MSMEG_0024 – Peptidyl-prolyl cis-trans isomerase, Mycolicibacterium smegmatis

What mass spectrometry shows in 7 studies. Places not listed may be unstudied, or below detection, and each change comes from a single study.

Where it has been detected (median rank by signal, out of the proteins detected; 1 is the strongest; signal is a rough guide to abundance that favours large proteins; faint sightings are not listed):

  cultured cells: #16 of 3100 (6 studies, 2 to 94)

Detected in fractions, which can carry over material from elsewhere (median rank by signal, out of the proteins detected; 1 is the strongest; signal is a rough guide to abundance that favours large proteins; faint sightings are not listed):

  cultured cells, ribosomes: #250 of 3100 (1 study)
  cultured cells, soluble fraction: #210 of 1600 (1 study)